== Atxn7 – Ataxin-7 in Mus musculus ==

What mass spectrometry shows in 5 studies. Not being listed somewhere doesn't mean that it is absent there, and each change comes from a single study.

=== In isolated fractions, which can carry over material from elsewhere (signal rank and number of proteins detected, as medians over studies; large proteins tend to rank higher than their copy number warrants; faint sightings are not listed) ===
  tail tendon, high salt/SDS extract | rank 120 of 1100 (1 study)

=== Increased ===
  primary B cells from mouse lymph nodes | activated vs naive | quantified only in Activated control (n=3)
  CD8+ T cells from wild-type mice | CD3/CD28 stimulation for 48 h vs not stimulated, Foxk1 knockout | 2.3-fold (n=4)
  EpCAM+ colonic epithelial cells sorted from distal colon of C57BL/6 mice | wild-type C. rodentium-attached cells (6 dpi) vs uninfected | 1.3-fold (n=3)
  EpCAM+ colonic epithelial cells sorted from distal colon of C57BL/6 mice | CRM12 C. rodentium-attached cells (6 dpi) vs uninfected | 1.4-fold (n=3)

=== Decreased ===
  primary B cells from mouse lymph nodes | MYCi361 vs untreated, both activated | 3.2-fold (n=3)
  membrane fraction of bone marrow cells from INR leukemic mice co-cultured with bone marrow endothelial cells | Compound 27 Elovl1 inhibitor (7 days) vs vehicle | quantified only in 7 d vehicle (n=3)